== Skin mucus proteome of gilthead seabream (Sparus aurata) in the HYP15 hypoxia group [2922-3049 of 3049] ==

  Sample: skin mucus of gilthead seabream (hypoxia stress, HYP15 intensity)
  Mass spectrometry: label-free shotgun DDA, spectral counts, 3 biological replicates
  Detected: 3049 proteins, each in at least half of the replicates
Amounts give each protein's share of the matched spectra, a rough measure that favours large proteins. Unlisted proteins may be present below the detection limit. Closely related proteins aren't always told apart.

Probable E3 ubiquitin-protein ligase TRIML1 (LOC115595498): 21 ppm; non-specific serine/threonine protein kinase (LATS1): 21 ppm; Gastrula zinc finger protein XlCGF48.2-like (LOC115595450): 21 ppm; Acyl-CoA-binding protein (DBI): 21 ppm; Centromere/kinetochore protein zw10 homolog (ZW10): 21 ppm; Serine/threonine-protein kinase 3 (STK3): 21 ppm; Si:ch211-197h24.6 (si:ch211-197h24.6): 21 ppm; Spectrin beta chain (SPTBN1): 21 ppm; Triokinase/FMN cyclase (TKFC): 21 ppm; Sodium/potassium-transporting ATPase subunit beta (atp1b1b): 21 ppm; Iduronate 2-sulfatase (IDS): 21 ppm; Ral GEF with PH domain and SH3 binding motif 2 (RALGPS2): 21 ppm; G protein-coupled receptor kinase (grk5l): 21 ppm; GTPase IMAP family member 8 (A0A671V6U5): 21 ppm; DNA helicase (ATRX): 21 ppm; Pdgfa associated protein 1b (PDAP1): 21 ppm; Golgi reassembly-stacking protein 1-like (LOC115570424): 21 ppm; Transcription factor ETV6 (etv6): 21 ppm; Protein phosphatase 1E (PPM1E): 21 ppm; Death domain-associated protein 6 (daxx): 21 ppm; Phosphorylase b kinase regulatory subunit (phka1a): 21 ppm; Zgc:101765 (LOC115590166): 21 ppm; DNA fragmentation factor, alpha polypeptide (DFFA): 21 ppm; WD repeat-containing protein 18 (WDR18): 21 ppm; PR/SET domain 2 (PRDM2): 21 ppm; Exosome component 7 (EXOSC7): 21 ppm; tRNA (guanine(37)-N1)-methyltransferase (TRMT5): 21 ppm; Probable ATP-dependent RNA helicase DDX47 (DDX47): 21 ppm; Family with sequence similarity 135 member A (FAM135A): 21 ppm.
ELAV-like protein (ELAVL1): 21 ppm; Phosphatidylinositol 5-phosphate 4-kinase type-2 alpha (PIP4K2A): 21 ppm; DNA excision repair protein ERCC-8 (ERCC8): 21 ppm; trypsin (LOC115589972): 21 ppm; Zinc finger protein RFP-like (LOC115578327): 21 ppm; tRNA (guanine(26)-N(2))-dimethyltransferase (TRMT1): 21 ppm; Protein disulfide-isomerase (LOC115582785): 21 ppm; Thioredoxin reductase 1, cytoplasmic (TXNRD1): 21 ppm; Copine-3 (CPNE3): 21 ppm; Uncharacterized protein (A0A671UJD5): 21 ppm; Paired amphipathic helix protein Sin3b (SIN3B): 21 ppm; HMG box domain containing 4a (HMGXB4): 21 ppm; N-terminal kinase-like protein (SCYL1): 21 ppm; Bactericidal permeability-increasing protein (bpifcl): 21 ppm; Dedicator of cytokinesis 5 (DOCK5): 21 ppm; Trafficking protein particle complex subunit 10 (TRAPPC10): 21 ppm; Leucine rich repeat containing 20 (LRRC20): 21 ppm; Potassium channel tetramerization domain containing 2 (KCTD2): 21 ppm, detected in 2 of 3; Rapunzel (rpz): 21 ppm, detected in 2 of 3; phosphatidylinositol-4,5-bisphosphate 3-kinase (PIK3CB): 21 ppm, detected in 2 of 3; Striatin 4 (STRN4): 21 ppm, detected in 2 of 3; Dihydrouridine synthase 2 (DUS2): 21 ppm, detected in 2 of 3; Survival of motor neuron-related-splicing factor 30 (TDRD3): 21 ppm, detected in 2 of 3; Myeloid-specific peroxidase (mpx): 21 ppm, detected in 2 of 3; Cytoplasmic FMR1-interacting protein (CYFIP2): 21 ppm, detected in 2 of 3; RNA binding motif protein 33 (RBM33): 21 ppm, detected in 2 of 3; C-C motif chemokine (LOC115573652): 21 ppm, detected in 2 of 3; Tripartite motif-containing protein 16-like (A0A671TRN1): 21 ppm, detected in 2 of 3; Myosin IG (MYO1G): 21 ppm, detected in 2 of 3.
Rho GTPase activating protein 5 (ARHGAP5): 21 ppm, detected in 2 of 3; Structural maintenance of chromosomes protein 5 (smc5): 21 ppm, detected in 2 of 3; Sodium/potassium-transporting ATPase subunit beta (ATP1B1): 21 ppm, detected in 2 of 3; GATA-type domain-containing protein (LOC115572924): 21 ppm, detected in 2 of 3; Ankyrin repeat and sterile alpha motif domain containing 1A (ANKS1A): 21 ppm, detected in 2 of 3; BCL9 transcription coactivator (BCL9): 21 ppm, detected in 2 of 3; Splicing factor, arginine/serine-rich 1 (srsf1b): 21 ppm, detected in 2 of 3; Structural maintenance of chromosomes protein (SMC4): 21 ppm, detected in 2 of 3; Elongator complex protein 2 (ELP2): 21 ppm, detected in 2 of 3; GTPase KRas (KRAS): 21 ppm, detected in 2 of 3; 3'-phosphoadenosine 5'-phosphosulfate synthase 2a (PAPSS2): 21 ppm, detected in 2 of 3; 55 kDa erythrocyte membrane protein (MPP1): 21 ppm, detected in 2 of 3; Butyrophilin-like protein 1 (LOC115583282): 21 ppm, detected in 2 of 3; BCL11 transcription factor B b (bcl11bb): 21 ppm, detected in 2 of 3; Large ribosomal subunit protein mL44 (MRPL44): 21 ppm, detected in 2 of 3; ATP-dependent RNA helicase DHX29 (DHX29): 21 ppm, detected in 2 of 3; Focadhesin (FOCAD): 21 ppm, detected in 2 of 3; phosphatidylinositol-3,4,5-trisphosphate 5-phosphatase (inppl1b): 21 ppm, detected in 2 of 3; UBA domain-containing protein (A0A671W212): 21 ppm, detected in 2 of 3; Cell division protein kinase 5 (CDK5): 21 ppm, detected in 2 of 3; Ribosome production factor 2 homolog (RPF2): 21 ppm, detected in 2 of 3; Protein-L-isoaspartate O-methyltransferase (pcmtl): 21 ppm, detected in 2 of 3; Adaptor related protein complex 3 subunit sigma 2 (ap3s2): 21 ppm, detected in 2 of 3; Protein CASC3 (casc3): 21 ppm, detected in 2 of 3; RNA binding motif protein 7 (rbm7): 21 ppm, detected in 2 of 3; B30.2/SPRY domain-containing protein (A0A671Y2X4): 21 ppm, detected in 2 of 3; mitogen-activated protein kinase kinase kinase (MAP3K5): 21 ppm, detected in 2 of 3; Progesterone receptor membrane component 2 (PGRMC2): 21 ppm, detected in 2 of 3; Elongator complex protein 4 (ELP4): 21 ppm, detected in 2 of 3.
2-iminobutanoate/2-iminopropanoate deaminase (RIDA): 21 ppm, detected in 2 of 3; Nuclear factor kappa B subunit 1 (NFKB1): 21 ppm, detected in 2 of 3; Lamin A/C (LMNA): 21 ppm, detected in 2 of 3; Lysosomal-associated membrane protein 2 (LAMP2): 21 ppm, detected in 2 of 3; sn-1-specific diacylglycerol lipase ABHD11 (ABHD11): 21 ppm, detected in 2 of 3; BRCA1/BRCA2-containing complex subunit 3 (BRCC3): 21 ppm, detected in 2 of 3; ATP-dependent RNA helicase DDX42 (DDX42): 21 ppm, detected in 2 of 3; WD repeat domain 4 (WDR4): 21 ppm, detected in 2 of 3; Crooked neck-like protein 1 (CRNKL1): 21 ppm, detected in 2 of 3; Target of EGR1 protein 1 (TOE1): 21 ppm, detected in 2 of 3; NADH dehydrogenase [ubiquinone] flavoprotein 1, mitochondrial (NDUFV1): 21 ppm, detected in 2 of 3; Regulator of MON1-CCZ1 (RMC1): 21 ppm, detected in 2 of 3; DNA polymerase epsilon subunit 3 (pole3): 21 ppm, detected in 2 of 3; Autophagy protein 5 (ATG5): 21 ppm, detected in 2 of 3; non-specific serine/threonine protein kinase (A0A671VU21): 21 ppm, detected in 2 of 3; Myocardin related transcription factor B (MRTFB): 21 ppm, detected in 2 of 3; Splicing factor 3B subunit 4 (SF3B4): 21 ppm, detected in 2 of 3; N-alpha-acetyltransferase 35, NatC auxiliary subunit (NAA35): 21 ppm, detected in 2 of 3; Proteasome maturation protein (POMP): 21 ppm, detected in 2 of 3; cyclin-dependent kinase (CDK6): 21 ppm, detected in 2 of 3; Farnesyl pyrophosphate synthase (FDPS): 21 ppm, detected in 2 of 3; Vacuolar protein sorting-associated protein 26C (VPS26C): 21 ppm, detected in 2 of 3; RNA-binding protein 14 (LOC115594122): 21 ppm, detected in 2 of 3; ADP-ribose pyrophosphatase, mitochondrial (NUDT9): 21 ppm, detected in 2 of 3; Endoplasmic reticulum transmembrane protein (BCAP31): 21 ppm, detected in 2 of 3; Tyrosine-protein phosphatase non-receptor type 9 (ptpn9b): 21 ppm, detected in 2 of 3; Ethylmalonyl-CoA decarboxylase (ECHDC1): 21 ppm, detected in 2 of 3; Transcription elongation factor SPT6 (SUPT6H): 21 ppm, detected in 2 of 3; Histone H1 (A0A671WNY4): 21 ppm, detected in 2 of 3.
UPF3B regulator of nonsense mediated mRNA decay (UPF3B): 21 ppm, detected in 2 of 3; Splicing factor 3B subunit 5 (SF3B5): 21 ppm, detected in 2 of 3; Angio-associated migratory cell protein (AAMP): 21 ppm, detected in 2 of 3; E3 ubiquitin-protein ligase TRIM21-like (LOC115586835): 21 ppm, detected in 2 of 3; omega-amidase (NIT2): 21 ppm, detected in 2 of 3; NACHT domain-containing protein (A0A671WNH0): 21 ppm, detected in 2 of 3; Nuclear factor 7, brain-like (LOC115584003): 21 ppm, detected in 2 of 3; ISG15 ubiquitin like modifier (LOC115581767): 21 ppm, detected in 2 of 3; Condensin complex subunit 2 (NCAPH): 21 ppm, detected in 2 of 3; Prostaglandin E synthase 3 (PTGES3): 21 ppm, detected in 2 of 3; tRNA (guanine-N(7)-)-methyltransferase (METTL1): 21 ppm, detected in 2 of 3; Retinoblastoma-like protein 1 (RBL1): 21 ppm, detected in 2 of 3.